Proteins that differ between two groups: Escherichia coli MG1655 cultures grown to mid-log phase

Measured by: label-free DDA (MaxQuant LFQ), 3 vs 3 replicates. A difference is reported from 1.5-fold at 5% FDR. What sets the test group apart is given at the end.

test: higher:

| gene | name | fold |
| --- | --- | --- |
| narG | Respiratory nitrate reductase 1 alpha chain | 66x |
| sstT | Serine/threonine transporter SstT | 64x |
| livJ | Leu/Ile/Val-binding protein | 40x |
| ansB | L-asparaginase 2 | 38x |
| narH | Respiratory nitrate reductase 1 beta chain | 22x |
| trmH | tRNA (guanosine(18)-2'-O)-methyltransferase | 14x |
| livK | Leucine-specific-binding protein | 14x |
| cysH | Phosphoadenosine 5'-phosphosulfate reductase | 11x |
| dppD | Dipeptide transport ATP-binding protein DppD | 10x |
| ilvA | L-threonine dehydratase biosynthetic IlvA | 9.6x |
| cycA | D-serine/D-alanine/glycine transporter | 9.2x |
| ydfZ | Putative selenoprotein YdfZ | 7.4x |
| thrP | Threonine/serine transporter ThrP | 7.1x |
| oppA | Periplasmic oligopeptide-binding protein OppA | 6.8x |
| dppA | Dipeptide-binding protein | 5.8x |
| gltK | Glutamate/aspartate import permease protein GltK | 4.8x |
| gdhA | NADP-specific glutamate dehydrogenase | 4.7x |
| fadA | 3-ketoacyl-CoA thiolase FadA | 4.5x |
| oppC | Oligopeptide transport system permease protein OppC | 4.4x |
| oppB | Oligopeptide transport system permease protein OppB | 3.8x |
| oppF | Oligopeptide transport ATP-binding protein OppF | 3.7x |
| ilvE | Branched-chain-amino-acid aminotransferase | 3.5x |
| ydiJ | D-2-hydroxyglutarate dehydrogenase | 3.4x |
| fadB | Fatty acid oxidation complex subunit alpha | 3.3x |
| yejF | Uncharacterized ABC transporter ATP-binding protein YejF | 3x |
| aspA | Aspartate ammonia-lyase | 2.6x |
| ymgD | Uncharacterized protein YmgD | 2.5x |
| pspB | Phage shock protein B | 2.3x |
| panB | 3-methyl-2-oxobutanoate hydroxymethyltransferase | 2.3x |
| purU | Formyltetrahydrofolate deformylase | 2.3x |
| yfaZ | Outer membrane protein YfaZ | 2.3x |
| pstS | Phosphate-binding protein PstS | 2.2x |
| oppD | Oligopeptide transport ATP-binding protein OppD | 2.2x |
| sucD | Succinate--CoA ligase [ADP-forming] subunit alpha | 2.1x |
| recG | ATP-dependent DNA helicase RecG | 2.1x |
| gltI | Glutamate/aspartate import solute-binding protein | 2.1x |
| sucC | Succinate--CoA ligase [ADP-forming] subunit beta | 2.1x |
| dcyD | D-cysteine desulfhydrase | 2x |
| sucA | 2-oxoglutarate dehydrogenase E1 component | 2x |
| astC | Succinylornithine transaminase | 2x |
| frdA | Fumarate reductase flavoprotein subunit | 1.9x |
| sdhA | Succinate dehydrogenase flavoprotein subunit | 1.9x |
| cysJ | Sulfite reductase [NADPH] flavoprotein alpha-component | 1.9x |
| yecF | Uncharacterized protein YecF | 1.8x |
| fumB | Fumarate hydratase class I, anaerobic | 1.8x |
| degP | Periplasmic serine endoprotease DegP | 1.7x |
| cysI | Sulfite reductase [NADPH] hemoprotein beta-component | 1.7x |
| argT | Lysine/arginine/ornithine-binding periplasmic protein | 1.7x |
| panC | Pantothenate synthetase | 1.7x |
| sucB | Dihydrolipoyllysine-residue succinyltransferase component of 2-oxoglutarate dehydrogenase complex | 1.7x |
| tnaA | Tryptophanase | 1.6x |
| sdhB | Succinate dehydrogenase iron-sulfur subunit | 1.6x |
| fumA | Fumarate hydratase class I, aerobic | 1.6x |
| sthA | Soluble pyridine nucleotide transhydrogenase | 1.6x |
| mgtA | Magnesium-transporting ATPase, P-type 1 | 1.5x |

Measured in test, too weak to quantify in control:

| gene name | protein | replicates detected |
| --- | --- | --- |
| dppF | Dipeptide transport ATP-binding protein DppF | 3/3 |
| ilvC | Ketol-acid reductoisomerase (NADP(+)) | 3/3 |
| dppB | Dipeptide transport system permease protein DppB | 3/3 |
| narI | Respiratory nitrate reductase 1 gamma chain | 3/3 |

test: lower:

| gene | protein | fold |
| --- | --- | --- |
| gadC | Glutamate/gamma-aminobutyrate antiporter | 25x |
| sodC | Superoxide dismutase [Cu-Zn] | 22x |
| gadB/gadA | Glutamate decarboxylase beta | 12x |
| yedP | Mannosyl-3-phosphoglycerate phosphatase | 11x |
| hdeB | Acid stress chaperone HdeB | 10x |
| gcvH | Glycine cleavage system H protein | 9.5x |
| hisH | Imidazole glycerol phosphate synthase subunit HisH | 8.2x |
| thrB | Homoserine kinase | 6.4x |
| gcvT | Aminomethyltransferase | 5.8x |
| yniA | Probable ketoamine kinase YniA | 5.8x |
| ygiW | Protein YgiW | 5.1x |
| yhhA | Uncharacterized protein YhhA | 4.3x |
| hdeA | Acid stress chaperone HdeA | 4.1x |
| trpB | Tryptophan synthase beta chain | 4x |
| hisC | Histidinol-phosphate aminotransferase | 3.6x |
| yahK | Aldehyde reductase YahK | 3.4x |
| yeaG | Serine/threonine kinase YeaG | 3.4x |
| aceA | Isocitrate lyase | 3.3x |
| yahO | Uncharacterized protein YahO | 3.3x |
| asnA | Aspartate--ammonia ligase | 3.2x |
| wrbA | NAD(P)H dehydrogenase (quinone) | 3.2x |
| flu | Antigen 43 | 3.2x |
| agp | Glucose-1-phosphatase | 3x |
| proW | Glycine betaine/proline betaine transport system permease protein ProW | 3x |
| gltB | Glutamate synthase [NADPH] large chain | 2.7x |
| aroD | 3-dehydroquinate dehydratase | 2.7x |
| yjbJ | UPF0337 protein YjbJ | 2.6x |
| dkgA | Methylglyoxal reductase DkgA | 2.6x |
| proV | Glycine betaine/proline betaine transport system ATP-binding protein ProV | 2.6x |
| ygjP | UTP pyrophosphatase | 2.5x |
| thrC | Threonine synthase | 2.4x |
| proX | Glycine betaine/proline betaine-binding periplasmic protein | 2.4x |
| osmC | Peroxiredoxin OsmC | 2.3x |
| ybeL | Uncharacterized protein YbeL | 2.3x |
| hchA | Protein/nucleic acid deglycase 1 | 2.3x |
| gcvP | Glycine dehydrogenase (decarboxylating) | 2.2x |
| thrA | Bifunctional aspartokinase/homoserine dehydrogenase 1 | 2.1x |
| acnA | Aconitate hydratase A | 2.1x |
| hisB | Histidine biosynthesis bifunctional protein HisB | 2.1x |
| alaA | Glutamate-pyruvate aminotransferase AlaA | 2.1x |
| ompT | Protease 7 | 2.1x |
| kbp | Potassium binding protein Kbp | 2x |
| metH | Methionine synthase | 2x |
| talA | Transaldolase A | 1.9x |
| sdaA | L-serine dehydratase 1 | 1.9x |
| aceB | Malate synthase A | 1.9x |
| yfaY | NMN amidohydrolase-like protein YfaY | 1.9x |
| ybgI | GTP cyclohydrolase 1 type 2 homolog | 1.8x |
| ompF | Outer membrane porin F | 1.8x |
| ydcL | Uncharacterized lipoprotein YdcL | 1.7x |
| tktB | Transketolase 2 | 1.6x |
| dps | DNA protection during starvation protein | 1.6x |
| dacC | D-alanyl-D-alanine carboxypeptidase DacC | 1.6x |
| fhuA | Ferrichrome outer membrane transporter/phage receptor | 1.5x |

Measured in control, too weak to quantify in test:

| gene name | description | replicates detected |
| --- | --- | --- |
| spoT | Bifunctional (p)ppGpp synthase/hydrolase SpoT | 3/3 |
| yjbQ | UPF0047 protein YjbQ | 3/3 |
| yhaM | UPF0597 protein YhaM | 3/3 |
| metE | 5-methyltetrahydropteroyltriglutamate--homocysteine methyltransferase | 3/3 |

What differed: relA spoT double mutant vs wild type. RelA and SpoT synthesize the alarmone (p)ppGpp, which binds RNA polymerase and reprograms transcription during the stringent response, lowering ribosome synthesis and activating amino acid biosynthesis genes. A relA spoT double mutant lacks ppGpp entirely. Mid-log cultures of this mutant and wild-type MG1655 were compared by label-free proteomics.

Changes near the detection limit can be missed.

SpoT itself was detected only in wild type, consistent with its loss in the mutant. Several amino acid biosynthetic enzymes that depend on ppGpp for expression (HisH, HisC, ThrB, TrpB, AsnA) are lower, and MetE was not detected in the mutant, whereas amino acid and peptide uptake systems (Opp, Dpp, LivJ, LivK, SstT, CycA) are strongly higher. The RpoS-dependent acid resistance proteins GadA/B, GadC, HdeA and HdeB are reduced, fitting the role of ppGpp in RpoS induction.